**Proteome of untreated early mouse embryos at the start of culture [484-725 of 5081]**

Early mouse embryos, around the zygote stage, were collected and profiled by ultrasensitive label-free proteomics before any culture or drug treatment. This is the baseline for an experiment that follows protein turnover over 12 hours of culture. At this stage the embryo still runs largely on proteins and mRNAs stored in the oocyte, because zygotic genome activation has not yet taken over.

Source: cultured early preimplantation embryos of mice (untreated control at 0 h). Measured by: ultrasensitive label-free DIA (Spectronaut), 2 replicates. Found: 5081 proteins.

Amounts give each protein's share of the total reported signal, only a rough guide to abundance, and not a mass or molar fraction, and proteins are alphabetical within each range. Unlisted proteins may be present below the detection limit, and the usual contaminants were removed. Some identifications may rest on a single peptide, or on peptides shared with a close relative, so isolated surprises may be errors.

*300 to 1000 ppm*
gene name	description
Aco2	Aconitate hydratase, mitochondrial
Actn4	Alpha-actinin-4
Arih1	E3 ubiquitin-protein ligase ARIH1
Atp2a2	Sarcoplasmic/endoplasmic reticulum calcium ATPase 2
Atp5f1c	ATP synthase F(1) complex subunit gamma, mitochondrial
Bcl2l10	Bcl-2-like protein 10
Bmp15	Bone morphogenetic protein 15
Btbd18	BTB/POZ domain-containing protein 18
Cacna1e	Voltage-dependent R-type calcium channel subunit alpha-1E
Cct4	T-complex protein 1 subunit delta
Cct5	T-complex protein 1 subunit epsilon
Cdo1	Cysteine dioxygenase type 1
Cse1l	Exportin-2
Ctps1	CTP synthase 1
Dnajc7	DnaJ homolog subfamily C member 7
Eprs1	Bifunctional glutamate/proline--tRNA ligase
Fxr2	RNA-binding protein FXR2
Psmc2	26S proteasome regulatory subunit 7
Rps19	Small ribosomal subunit protein eS19
Sec61b	Protein transport protein Sec61 subunit beta
Tpi1	Triosephosphate isomerase
Uso1	General vesicular transport factor p115
Vamp7	Vesicle-associated membrane protein 7
Vps29	Vacuolar protein sorting-associated protein 29

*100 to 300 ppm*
gene name	description
Acot8	Acyl-coenzyme A thioesterase 8
Acsl1	Long-chain-fatty-acid--CoA ligase 1
Actr3	Actin-related protein 3
Ada	Adenosine deaminase
Adh5	Alcohol dehydrogenase class-3
Adk	Adenosine kinase
Aip	AH receptor-interacting protein
Akap1	A-kinase anchor protein 1, mitochondrial
Aldh1b1	Aldehyde dehydrogenase X, mitochondrial
Alpg	Alkaline phosphatase, germ cell type
Ap2b1	AP-2 complex subunit beta
Arf5	ADP-ribosylation factor 5
Arhgap12	Rho GTPase-activating protein 12
Arl3	ADP-ribosylation factor-like protein 3
Arpc3	Actin-related protein 2/3 complex subunit 3
Aspm	Abnormal spindle-like microcephaly-associated protein homolog
Atg5	Autophagy protein 5
Atl1	Atlastin-1
Atp5pb	ATP synthase peripheral stalk subunit b, mitochondrial
Atp6v0d1	V-type proton ATPase subunit d 1
Atp6v1a	V-type proton ATPase catalytic subunit A
Atp6v1h	V-type proton ATPase subunit H
Bola2	BolA-like protein 2
Capza1	F-actin-capping protein subunit alpha-1
Capzb	F-actin-capping protein subunit beta
Cars1	Cysteine--tRNA ligase, cytoplasmic
Cbr1	Carbonyl reductase [NADPH] 1
Cdk1	Cyclin-dependent kinase 1
Cdk2ap1	Cyclin-dependent kinase 2-associated protein 1
Cdk5	Cyclin-dependent kinase 5
Cept1	Choline/ethanolaminephosphotransferase 1
Ckap5	Cytoskeleton-associated protein 5
Clta	Clathrin light chain A
Cltb	Clathrin light chain B
Clu	Clusterin
Cmpk1	UMP-CMP kinase
Cnot1	CCR4-NOT transcription complex subunit 1
Coasy	Bifunctional coenzyme A synthase
Copb1	Coatomer subunit beta
Copg1	Coatomer subunit gamma-1
Cops6	COP9 signalosome complex subunit 6
Cops8	COP9 signalosome complex subunit 8
Csad	Cysteine sulfinic acid decarboxylase
Cul4b	Cullin-4B
Cyc1	Cytochrome c1, heme protein, mitochondrial
Dbt	Lipoamide acyltransferase component of branched-chain alpha-keto acid dehydrogenase complex, mitochondrial
Ddt	D-dopachrome decarboxylase
Degs1	Sphingolipid delta(4)-desaturase DES1
Dhfr	Dihydrofolate reductase
Diaph1	Protein diaphanous homolog 1
Dnaja3	DnaJ homolog subfamily A member 3, mitochondrial
Dnaja4	DnaJ homolog subfamily A member 4
Dnajc3	DnaJ homolog subfamily C member 3
Dop1b	Protein DOP1B
Ehd4	EH domain-containing protein 4
Eif1ax	Eukaryotic translation initiation factor 1A, X-chromosomal
Eif5	Eukaryotic translation initiation factor 5
Eif6	Eukaryotic translation initiation factor 6
Elmod2	ELMO domain-containing protein 2
Elob	Elongin-B
Emc8	ER membrane protein complex subunit 8
Esrp1	Epithelial splicing regulatory protein 1
Etfb	Electron transfer flavoprotein subunit beta
Fam162a	Protein FAM162A
Fbp1	Fructose-1,6-bisphosphatase 1
G3bp2	Ras GTPase-activating protein-binding protein 2
Gclm	Glutamate--cysteine ligase regulatory subunit
Get3	ATPase GET3
Gk	Glycerol kinase
Glmn	Glomulin
Glrx3	Glutaredoxin-3
Gmps	GMP synthase [glutamine-hydrolyzing]
Gnpda2	Glucosamine-6-phosphate deaminase 2
Gys1	Glycogen [starch] synthase, muscle
H2ac20	Histone H2A type 2-C
H4c1	Histone H4
Hnrnpa2b1	Heterogeneous nuclear ribonucleoproteins A2/B1
Hnrnpc	Heterogeneous nuclear ribonucleoproteins C1/C2
Hnrnpk	Heterogeneous nuclear ribonucleoprotein K
Hsd17b10	3-hydroxyacyl-CoA dehydrogenase type-2
Hspa4l	Heat shock 70 kDa protein 4L
Huwe1	E3 ubiquitin-protein ligase HUWE1
Igf2bp3	Insulin-like growth factor 2 mRNA-binding protein 3
Ipo13	Importin-13
Ipo5	Importin-5
Ipo9	Importin-9
Jpt2	Jupiter microtubule associated homolog 2
Kgd4	Alpha-ketoglutarate dehydrogenase component 4
Khdc1b	KH homology domain-containing protein 1B
Khdc1c	KH homology domain-containing protein 1C
Kif2c	Kinesin-like protein KIF2C
Kpna7	Importin subunit alpha-8
Lamtor4	Ragulator complex protein LAMTOR4
Lman2	Vesicular integral-membrane protein VIP36
Lpin2	Phosphatidate phosphatase LPIN2
Lrrc59	Leucine-rich repeat-containing protein 59
Lyplal1	Lysophospholipase-like protein 1
Mad2l1	Mitotic spindle assembly checkpoint protein MAD2A
Mapk1	Mitogen-activated protein kinase 1
Me2	NAD-dependent malic enzyme, mitochondrial
Mea1	Male-enhanced antigen 1
Mecr	Enoyl-[acyl-carrier-protein] reductase, mitochondrial
Mefv	Pyrin
Mfge8	Lactadherin
Mlec	Malectin
Mob4	MOB-like protein phocein
Mprip	Myosin phosphatase Rho-interacting protein
Mrps25	Small ribosomal subunit protein mS25
Mthfd1l	Monofunctional C1-tetrahydrofolate synthase, mitochondrial
Myh10	Myosin-10
Myo5b	Unconventional myosin-Vb
Naa35	N-alpha-acetyltransferase 35, NatC auxiliary subunit
Naalad2	N-acetylated-alpha-linked acidic dipeptidase 2
Nasp	Nuclear autoantigenic sperm protein
Naxe	NAD(P)H-hydrate epimerase
Ncl	Nucleolin
Ndufs1	NADH-ubiquinone oxidoreductase 75 kDa subunit, mitochondrial
Nle1	Notchless protein homolog 1
Nme3	Nucleoside diphosphate kinase 3
Nt5c2	Cytosolic purine 5'-nucleotidase
Oog1	Oogenesin-1
Ovgp1	Oviduct-specific glycoprotein
Pank2	Pantothenate kinase 2, mitochondrial
Pdhb	Pyruvate dehydrogenase E1 component subunit beta, mitochondrial
Pgam5	Serine/threonine-protein phosphatase PGAM5, mitochondrial
Pgrmc2	Membrane-associated progesterone receptor component 2
Pik3r1	Phosphatidylinositol 3-kinase regulatory subunit alpha
Pik3r4	Phosphoinositide 3-kinase regulatory subunit 4
Pisd	Phosphatidylserine decarboxylase proenzyme, mitochondrial
Por	NADPH--cytochrome P450 reductase
Ppp1r7	Protein phosphatase 1 regulatory subunit 7
Prdx3	Thioredoxin-dependent peroxide reductase, mitochondrial
Preb	Guanine nucleotide-exchange factor SEC12
Prune1	Exopolyphosphatase PRUNE1
Psma1	Proteasome subunit alpha type-1
Psma5	Proteasome subunit alpha type-5
Psma6	Proteasome subunit alpha type-6
Psma7	Proteasome subunit alpha type-7
Psmb4	Proteasome subunit beta type-4
Psmc1	26S proteasome regulatory subunit 4
Psmd11	26S proteasome non-ATPase regulatory subunit 11
Psmd2	26S proteasome non-ATPase regulatory subunit 2
Psmd3	26S proteasome non-ATPase regulatory subunit 3
Ptbp2	Polypyrimidine tract-binding protein 2
Ptpn11	Tyrosine-protein phosphatase non-receptor type 11
Q9D454	Uncharacterized protein CXorf49 homolog
Qdpr	Dihydropteridine reductase
Rab1b	Ras-related protein Rab-1B
Rab21	Ras-related protein Rab-21
Rab5a	Ras-related protein Rab-5A
Rad23b	UV excision repair protein RAD23 homolog B
Ranbp1	Ran-specific GTPase-activating protein
Rbx1	E3 ubiquitin-protein ligase RBX1
Rdh11	Retinol dehydrogenase 11
Rest	RE1-silencing transcription factor
Rmdn3	Regulator of microtubule dynamics protein 3
Rnf34	E3 ubiquitin-protein ligase RNF34
Rpl10l	Large ribosomal subunit protein uL16-like
Rpl24	Large ribosomal subunit protein eL24
Rpl29	Large ribosomal subunit protein eL29
Rpl34	Large ribosomal subunit protein eL34
Rplp0	Large ribosomal subunit protein uL10
Rps12	Small ribosomal subunit protein eS12
Rps14	Small ribosomal subunit protein uS11
Rps2	Small ribosomal subunit protein uS5
Rps20	Small ribosomal subunit protein uS10
Rps26	Small ribosomal subunit protein eS26
Rps5	Small ribosomal subunit protein uS7
Rraga	Ras-related GTP-binding protein A
Ruvbl1	RuvB-like 1
Ruvbl2	RuvB-like 2
Samm50	Sorting and assembly machinery component 50 homolog
Sars1	Serine--tRNA ligase, cytoplasmic
Sart3	Spliceosome associated factor 3, U4/U6 recycling protein
Scfd1	Sec1 family domain-containing protein 1
Scp2	Sterol carrier protein 2
Sdhb	Succinate dehydrogenase [ubiquinone] iron-sulfur subunit, mitochondrial
Sema4c	Semaphorin-4C
Sh3bgrl3	SH3 domain-binding glutamic acid-rich-like protein 3
Slc25a1	Tricarboxylate transport protein, mitochondrial
Slc3a2	Amino acid transporter heavy chain SLC3A2
Slc44a2	Choline transporter-like protein 2
Snd1	Staphylococcal nuclease domain-containing protein 1
Snx3	Sorting nexin-3
Sod2	Superoxide dismutase [Mn], mitochondrial
Ssrp1	FACT complex subunit SSRP1
Strn	Striatin
Stub1	E3 ubiquitin-protein ligase CHIP
Tax1bp1	Tax1-binding protein 1 homolog
Tcl1b2	Protein TCL1B2
Timm44	Mitochondrial import inner membrane translocase subunit TIM44
Tmed9	Transmembrane emp24 domain-containing protein 9
Tpmt	Thiopurine S-methyltransferase
Tpp2	Tripeptidyl-peptidase 2
Tpt1	Translationally-controlled tumor protein
Trappc3	Trafficking protein particle complex subunit 3
Trim28	Transcription intermediary factor 1-beta
Tusc3	Dolichyl-diphosphooligosaccharide--protein glycosyltransferase subunit TUSC3
Uba2	SUMO-activating enzyme subunit 2
Uba6	Ubiquitin-like modifier-activating enzyme 6
Ube2n	Ubiquitin-conjugating enzyme E2 N
Ube2s	Ubiquitin-conjugating enzyme E2 S
Ube2v1	Ubiquitin-conjugating enzyme E2 variant 1
Uchl3	Ubiquitin carboxyl-terminal hydrolase isozyme L3
Uggt1	UDP-glucose:glycoprotein glucosyltransferase 1
Uqcrb	Cytochrome b-c1 complex subunit 7
Uqcrc2	Cytochrome b-c1 complex subunit 2, mitochondrial
Uqcrfs1	Cytochrome b-c1 complex subunit Rieske, mitochondrial
Uqcrq	Cytochrome b-c1 complex subunit 8
Usp19	Ubiquitin carboxyl-terminal hydrolase 19
Usp7	Ubiquitin carboxyl-terminal hydrolase 7
Vac14	Protein VAC14 homolog
Vma12	Vacuolar ATPase assembly protein VMA12
Wdr5	WD repeat-containing protein 5
Wdr82	WD repeat-containing protein 82
Ywhaq	14-3-3 protein theta
Zar1	Zygote arrest protein 1
Zfp57	Zinc finger protein 57